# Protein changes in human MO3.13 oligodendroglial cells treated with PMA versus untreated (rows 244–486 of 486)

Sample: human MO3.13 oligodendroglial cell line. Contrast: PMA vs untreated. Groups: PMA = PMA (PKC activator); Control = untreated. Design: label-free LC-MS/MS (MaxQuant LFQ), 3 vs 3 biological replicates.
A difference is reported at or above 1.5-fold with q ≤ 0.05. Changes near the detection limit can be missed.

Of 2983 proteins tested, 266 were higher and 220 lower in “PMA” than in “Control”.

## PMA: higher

| gene | name | fold |
| --- | --- | --- |
| ESYT1 | Extended synaptotagmin-1 | 1.9-fold |
| MAP1B | Microtubule-associated protein 1B | 1.9-fold |
| JAM3 | Junctional adhesion molecule C | 1.9-fold |
| HEBP1 | Heme-binding protein 1 | 1.9-fold |
| UBE4B | Ubiquitin conjugation factor E4 B | 1.9-fold |
| MAP2K1 | Dual specificity mitogen-activated protein kinase kinase 1 | 1.9-fold |
| PPME1 | Protein phosphatase methylesterase 1 | 1.9-fold |
| ATP2B1 | Plasma membrane calcium-transporting ATPase 1 | 1.9-fold |
| MME | Neprilysin | 1.9-fold |
| PREPL | Prolyl endopeptidase-like | 1.9-fold |
| CASP3 | Caspase-3 | 1.9-fold |
| ACTN4 | Alpha-actinin-4 | 1.9-fold |
| DST | Dystonin | 1.9-fold |
| TUBB8/TUBB8B | Tubulin beta-8 chain | 1.9-fold |
| CPPED1 | Serine/threonine-protein phosphatase CPPED1 | 1.9-fold |
| GET4 | Golgi to ER traffic protein 4 homolog | 1.9-fold |
| SPRY4 | Protein sprouty homolog 4 | 1.9-fold |
| PLIN3 | Perilipin-3 | 1.9-fold |
| INPPL1 | Phosphatidylinositol 3,4,5-trisphosphate 5-phosphatase 2 | 1.8-fold |
| SLC25A22 | Mitochondrial glutamate carrier 1 | 1.8-fold |
| ASS1 | Argininosuccinate synthase | 1.8-fold |
| WWTR1 | WW domain-containing transcription regulator protein 1 | 1.8-fold |
| EHD1 | EH domain-containing protein 1 | 1.8-fold |
| VASP | Vasodilator-stimulated phosphoprotein | 1.8-fold |
| EPS15 | Epidermal growth factor receptor substrate 15 | 1.8-fold |
| OSBP | Oxysterol-binding protein 1 | 1.8-fold |
| SNTB1 | Beta-1-syntrophin | 1.8-fold |
| IGF2R | Cation-independent mannose-6-phosphate receptor | 1.8-fold |
| PYCR2 | Pyrroline-5-carboxylate reductase 2 | 1.8-fold |
| NCALD | Neurocalcin-delta | 1.8-fold |
| ARHGEF6 | Rho guanine nucleotide exchange factor 6 | 1.8-fold |
| RTCA | RNA 3'-terminal phosphate cyclase | 1.8-fold |
| PICALM | Phosphatidylinositol-binding clathrin assembly protein | 1.7-fold |
| DAGLB | Diacylglycerol lipase-beta | 1.7-fold |
| PPM1B | Protein phosphatase 1B | 1.7-fold |
| HPCAL1 | Hippocalcin-like protein 1 | 1.7-fold |
| ENDOD1 | Endonuclease domain-containing 1 protein | 1.7-fold |
| ACTN1 | Alpha-actinin-1 | 1.7-fold |
| SCRN1 | Secernin-1 | 1.7-fold |
| UBE2H | Ubiquitin-conjugating enzyme E2 H | 1.7-fold |
| DOCK10 | Dedicator of cytokinesis protein 10 | 1.7-fold |
| PNPO | Pyridoxine-5'-phosphate oxidase | 1.7-fold |
| DUSP4 | Dual specificity protein phosphatase 4 | 1.7-fold |
| CTTN | Src substrate cortactin | 1.7-fold |
| LGALS1 | Galectin-1 | 1.7-fold |
| GOLIM4 | Golgi integral membrane protein 4 | 1.7-fold |
| ARHGAP10 | Rho GTPase-activating protein 10 | 1.7-fold |
| ADA | Adenosine deaminase | 1.7-fold |
| PSPH | Phosphoserine phosphatase | 1.7-fold |
| COMT | Catechol O-methyltransferase | 1.7-fold |
| STYXL2 | Serine/threonine/tyrosine-interacting-like protein 2 | 1.7-fold |
| GLS | Glutaminase kidney isoform, mitochondrial | 1.7-fold |
| NACA | Nascent polypeptide-associated complex subunit alpha, muscle-specific form | 1.7-fold |
| HGS | Hepatocyte growth factor-regulated tyrosine kinase substrate | 1.7-fold |
| TUBA1A/TUBA3E | Tubulin alpha-1A chain | 1.7-fold |
| ADAM10 | Disintegrin and metalloproteinase domain-containing protein 10 | 1.7-fold |
| FHOD1 | FH1/FH2 domain-containing protein 1 | 1.7-fold |
| PDP1 | [Pyruvate dehydrogenase [acetyl-transferring]]-phosphatase 1, mitochondrial | 1.7-fold |
| DUSP3 | Dual specificity protein phosphatase 3 | 1.7-fold |
| CAPNS1 | Calpain small subunit 1 | 1.7-fold |
| SAMD4B | Protein Smaug homolog 2 | 1.7-fold |
| SUCLG1 | Succinate--CoA ligase [ADP/GDP-forming] subunit alpha, mitochondrial | 1.7-fold |
| RDH11 | Retinol dehydrogenase 11 | 1.7-fold |
| CD276 | CD276 antigen | 1.7-fold |
| ALDOC | Fructose-bisphosphate aldolase C | 1.6-fold |
| FXR2 | RNA-binding protein FXR2 | 1.6-fold |
| GPX1 | Glutathione peroxidase 1 | 1.6-fold |
| MMP14 | Matrix metalloproteinase-14 | 1.6-fold |
| CUL2 | Cullin-2 | 1.6-fold |
| FBXW11 | F-box/WD repeat-containing protein 11 | 1.6-fold |
| HIP1 | Huntingtin-interacting protein 1 | 1.6-fold |
| SLFN5 | Schlafen family member 5 | 1.6-fold |
| ALDOA | Fructose-bisphosphate aldolase A | 1.6-fold |
| SUGP2 | SURP and G-patch domain-containing protein 2 | 1.6-fold |
| EIF4A2 | Eukaryotic initiation factor 4A-II | 1.6-fold |
| OXSR1 | Serine/threonine-protein kinase OSR1 | 1.6-fold |
| GLIPR2 | Golgi-associated plant pathogenesis-related protein 1 | 1.6-fold |
| PURB | Transcriptional regulator protein Pur-beta | 1.6-fold |
| RBPJ | Recombining binding protein suppressor of hairless | 1.6-fold |
| YWHAZ | 14-3-3 protein zeta/delta | 1.6-fold |
| KLC1 | Kinesin light chain 1 | 1.6-fold |
| BTN2A1 | Butyrophilin subfamily 2 member A1 | 1.6-fold |
| RAB6A | Ras-related protein Rab-6A | 1.6-fold |
| GAPVD1 | GTPase-activating protein and VPS9 domain-containing protein 1 | 1.6-fold |
| PURA | Transcriptional activator protein Pur-alpha | 1.6-fold |
| SH3GLB1 | Endophilin-B1 | 1.6-fold |
| ASAH1 | Acid ceramidase | 1.6-fold |
| CANX | Calnexin | 1.6-fold |
| VAPB | Vesicle-associated membrane protein-associated protein B/C | 1.6-fold |
| CISD2 | CDGSH iron-sulfur domain-containing protein 2 | 1.6-fold |
| PPFIBP1 | Liprin-beta-1 | 1.6-fold |
| UBQLN1 | Ubiquilin-1 | 1.6-fold |
| CYB5R3 | NADH-cytochrome b5 reductase 3 | 1.6-fold |
| CD81 | CD81 antigen | 1.6-fold |
| SPTAN1 | Spectrin alpha chain, non-erythrocytic 1 | 1.6-fold |
| IDH2 | Isocitrate dehydrogenase [NADP], mitochondrial | 1.6-fold |
| FAM120A | Constitutive coactivator of PPAR-gamma-like protein 1 | 1.6-fold |
| BPNT2 | Golgi-resident adenosine 3',5'-bisphosphate 3'-phosphatase | 1.6-fold |
| PCBD1 | Pterin-4-alpha-carbinolamine dehydratase | 1.6-fold |
| ELOC | Elongin-C | 1.6-fold |
| DNAJB4 | DnaJ homolog subfamily B member 4 | 1.6-fold |
| GGA2 | ADP-ribosylation factor-binding protein GGA2 | 1.6-fold |
| KIF5B | Kinesin-1 heavy chain | 1.6-fold |
| GDI1 | Rab GDP dissociation inhibitor alpha | 1.6-fold |
| ARVCF | Splicing regulator ARVCF | 1.6-fold |
| AGPAT5 | 1-acyl-sn-glycerol-3-phosphate acyltransferase epsilon | 1.6-fold |
| LRCH4 | Leucine-rich repeat and calponin homology domain-containing protein 4 | 1.6-fold |
| SUN1 | SUN domain-containing protein 1 | 1.6-fold |
| EPB41L3 | Band 4.1-like protein 3 | 1.6-fold |
| ATP1B1 | Sodium/potassium-transporting ATPase subunit beta-1 | 1.6-fold |
| APIP | Methylthioribulose-1-phosphate dehydratase | 1.6-fold |
| VAPA | Vesicle-associated membrane protein-associated protein A | 1.6-fold |
| LIMS1/LIMS3 | LIM and senescent cell antigen-like-containing domain protein 1 | 1.6-fold |
| HBS1L | HBS1-like protein | 1.5-fold |
| KRT18 | Keratin, type I cytoskeletal 18 | 1.5-fold |
| BCAT1 | Branched-chain-amino-acid aminotransferase, cytosolic | 1.5-fold |
| KIF1A | Kinesin-like protein KIF1A | 1.5-fold |
| GPT2 | Alanine aminotransferase 2 | 1.5-fold |
| PYGL | Glycogen phosphorylase, liver form | 1.5-fold |
| VCL | Vinculin | 1.5-fold |
| GARS1 | Glycine--tRNA ligase | 1.5-fold |
| NCDN | Neurochondrin | 1.5-fold |
| B3GAT3 | Galactosylgalactosylxylosylprotein 3-beta-glucuronosyltransferase 3 | 1.5-fold |
| GSDME | Gasdermin-E | 1.5-fold |
| ACO1 | Cytoplasmic aconitate hydratase | 1.5-fold |
| AFDN | Afadin | 1.5-fold |
| DECR1 | 2,4-dienoyl-CoA reductase [(3E)-enoyl-CoA-producing], mitochondrial | 1.5-fold |
| MEGF10 | Multiple epidermal growth factor-like domains protein 10 | 1.5-fold |
| MAP1LC3B/MAP1LC3B2/MAP1LC3A | Microtubule-associated protein 1 light chain 3 beta | 1.5-fold |
| PCBP4 | Poly(rC)-binding protein 4 | 1.5-fold |
| PSMD9 | 26S proteasome non-ATPase regulatory subunit 9 | 1.5-fold |
| PAIP1 | Polyadenylate-binding protein-interacting protein 1 | 1.5-fold |
| USO1 | General vesicular transport factor p115 | 1.5-fold |
| LMAN1 | Protein ERGIC-53 | 1.5-fold |
| REEP1 | Receptor expression-enhancing protein 1 | 1.5-fold |
| UTRN | Utrophin | 1.5-fold |
| ISG15 | Ubiquitin-like protein ISG15 | 1.5-fold |
| MAPK9 | Mitogen-activated protein kinase 9 | 1.5-fold |
| MPC2 | Mitochondrial pyruvate carrier 2 | 1.5-fold |
| CAMK2D | Calcium/calmodulin-dependent protein kinase type II subunit delta | 1.5-fold |
| QKI | KH domain-containing RNA-binding protein QKI | 1.5-fold |

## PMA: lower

| symbol | name | fold |
| --- | --- | --- |
| PDCD5 | Programmed cell death protein 5 | 1.7-fold |
| HGH1 | Protein HGH1 homolog | 1.7-fold |
| HMGCS1 | Hydroxymethylglutaryl-CoA synthase, cytoplasmic | 1.7-fold |
| CHD4 | Chromodomain-helicase-DNA-binding protein 4 | 1.7-fold |
| HMOX1 | Heme oxygenase 1 | 1.7-fold |
| PRIM1 | DNA primase small subunit | 1.7-fold |
| GINS3 | DNA replication complex GINS protein PSF3 | 1.7-fold |
| THOC2 | THO complex subunit 2 | 1.7-fold |
| RNASEH2A | Ribonuclease H2 subunit A | 1.7-fold |
| TIMM13 | Mitochondrial import inner membrane translocase subunit Tim13 | 1.6-fold |
| IGFBP2 | Insulin-like growth factor-binding protein 2 | 1.6-fold |
| SRSF1 | Serine/arginine-rich splicing factor 1 | 1.6-fold |
| BCHE | Cholinesterase | 1.6-fold |
| SRRT | Serrate RNA effector molecule homolog | 1.6-fold |
| CDC40 | Pre-mRNA-processing factor 17 | 1.6-fold |
| KIF11 | Kinesin-like protein KIF11 | 1.6-fold |
| H2BC21/H2BC3/H2BC17/… | Histone H2B type 2-E | 1.6-fold |
| BLVRA | Biliverdin reductase A | 1.6-fold |
| PNMA5 | Paraneoplastic antigen-like protein 5 | 1.6-fold |
| GINS4 | DNA replication complex GINS protein SLD5 | 1.6-fold |
| PRRC2A | Protein PRRC2A | 1.6-fold |
| TRAPPC5 | Trafficking protein particle complex subunit 5 | 1.6-fold |
| GSTM3 | Glutathione S-transferase Mu 3 | 1.6-fold |
| RPF1 | Ribosome production factor 1 | 1.6-fold |
| TOP3A | DNA topoisomerase 3-alpha | 1.6-fold |
| EXOSC8 | Exosome complex component RRP43 | 1.6-fold |
| RPS10/RPS10P5 | Small ribosomal subunit protein eS10 | 1.6-fold |
| PSMG1 | Proteasome assembly chaperone 1 | 1.6-fold |
| EXOSC9 | Exosome complex component RRP45 | 1.6-fold |
| SMU1 | WD40 repeat-containing protein SMU1 | 1.6-fold |
| ANAPC4 | Anaphase-promoting complex subunit 4 | 1.6-fold |
| MT-CO1 | Cytochrome c oxidase subunit 1 | 1.6-fold |
| TOE1 | Target of EGR1 protein 1 | 1.6-fold |
| H2BC13/H2BC14/H2BC15/… | Histone H2B type 1-L | 1.6-fold |
| FCF1 | rRNA-processing protein FCF1 homolog | 1.6-fold |
| SLIRP | SRA stem-loop-interacting RNA-binding protein, mitochondrial | 1.6-fold |
| SMC1A | Structural maintenance of chromosomes protein 1A | 1.6-fold |
| ELP3 | Elongator complex protein 3 | 1.6-fold |
| UHRF1 | E3 ubiquitin-protein ligase UHRF1 | 1.6-fold |
| SNRNP40 | U5 small nuclear ribonucleoprotein 40 kDa protein | 1.6-fold |
| KIF4A | Chromosome-associated kinesin KIF4A | 1.6-fold |
| POLA1 | DNA polymerase alpha catalytic subunit | 1.6-fold |
| ZC3HC1 | Zinc finger C3HC-type protein 1 | 1.6-fold |
| EPHX1 | Epoxide hydrolase 1 | 1.6-fold |
| URB2 | Unhealthy ribosome biogenesis protein 2 homolog | 1.6-fold |
| NUCB1 | Nucleobindin-1 | 1.6-fold |
| TK1 | Thymidine kinase, cytosolic | 1.6-fold |
| TJP1 | Tight junction protein 1 | 1.6-fold |
| DIMT1 | Dimethyladenosine transferase | 1.6-fold |
| BAZ1B | Tyrosine-protein kinase BAZ1B | 1.6-fold |
| H3C15 | Histone H3.2 | 1.6-fold |
| SLC29A1 | Equilibrative nucleoside transporter 1 | 1.6-fold |
| SLC25A1 | Tricarboxylate transport protein, mitochondrial | 1.6-fold |
| RPS25 | Small ribosomal subunit protein eS25 | 1.6-fold |
| TPM1 | Tropomyosin alpha-1 chain | 1.6-fold |
| QSOX2 | Sulfhydryl oxidase 2 | 1.6-fold |
| TPR | Nucleoprotein TPR | 1.6-fold |
| ZCCHC3 | Zinc finger CCHC domain-containing protein 3 | 1.6-fold |
| KIF2C | Kinesin-like protein KIF2C | 1.6-fold |
| KPNA2 | Importin subunit alpha-1 | 1.6-fold |
| OGFRL1 | Opioid growth factor receptor-like protein 1 | 1.6-fold |
| SMC3 | Structural maintenance of chromosomes protein 3 | 1.6-fold |
| ARG2 | Arginase-2, mitochondrial | 1.5-fold |
| TLE3/TLE2/TLE4 | Transducin-like enhancer protein 3 | 1.5-fold |
| MCM6 | DNA replication licensing factor MCM6 | 1.5-fold |
| GABPA | GA-binding protein alpha chain | 1.5-fold |
| SUPT6H | Transcription elongation factor SPT6 | 1.5-fold |
| PAPSS2 | Bifunctional 3'-phosphoadenosine 5'-phosphosulfate synthase 2 | 1.5-fold |
| UBLCP1 | Ubiquitin-like domain-containing CTD phosphatase 1 | 1.5-fold |
| NIP7 | 60S ribosome subunit biogenesis protein NIP7 homolog | 1.5-fold |
| PAK1IP1 | p21-activated protein kinase-interacting protein 1 | 1.5-fold |
| WDR3 | WD repeat-containing protein 3 | 1.5-fold |
| TP53 | Cellular tumor antigen p53 | 1.5-fold |
| MRPL47 | Large ribosomal subunit protein uL29m | 1.5-fold |
| GTF2I | General transcription factor II-I | 1.5-fold |
| GPN1 | GPN-loop GTPase 1 | 1.5-fold |
| TCERG1 | Transcription elongation regulator 1 | 1.5-fold |
| RPL23 | Large ribosomal subunit protein uL14 | 1.5-fold |
| STRBP | Spermatid perinuclear RNA-binding protein | 1.5-fold |
| CCDC51 | Mitochondrial potassium channel | 1.5-fold |
| SLC25A13 | Electrogenic aspartate/glutamate antiporter SLC25A13, mitochondrial | 1.5-fold |
| NDUFS5 | NADH dehydrogenase [ubiquinone] iron-sulfur protein 5 | 1.5-fold |
| ACTR8 | Actin-related protein 8 | 1.5-fold |
| PDS5A | Sister chromatid cohesion protein PDS5 homolog A | 1.5-fold |
| METTL13 | eEF1A lysine and N-terminal methyltransferase | 1.5-fold |
| MBLAC2 | Acyl-coenzyme A thioesterase MBLAC2 | 1.5-fold |
| HEATR1 | HEAT repeat-containing protein 1 | 1.5-fold |
| APOBEC3C | DNA dC->dU-editing enzyme APOBEC-3C | 1.5-fold |
| BID | BH3-interacting domain death agonist | 1.5-fold |
| PDLIM7 | PDZ and LIM domain protein 7 | 1.5-fold |
| UTP4 | U3 small nucleolar RNA-associated protein 4 homolog | 1.5-fold |
| MRPS30 | Large ribosomal subunit protein mL65 | 1.5-fold |
| SEC63 | Translocation protein SEC63 homolog | 1.5-fold |
| FDXR | NADPH:adrenodoxin oxidoreductase, mitochondrial | 1.5-fold |
| LPCAT1 | Lysophosphatidylcholine acyltransferase 1 | 1.5-fold |
| RAB34 | Ras-related protein Rab-34 | 1.5-fold |
| CPOX | Oxygen-dependent coproporphyrinogen-III oxidase, mitochondrial | 1.5-fold |
| LDB1 | LIM domain-binding protein 1 | 1.5-fold |
| POLR1A | DNA-directed RNA polymerase I subunit RPA1 | 1.5-fold |
| TSEN34 | tRNA-splicing endonuclease subunit Sen34 | 1.5-fold |
| NASP | Nuclear autoantigenic sperm protein | 1.5-fold |
| FDPS | Farnesyl pyrophosphate synthase | 1.5-fold |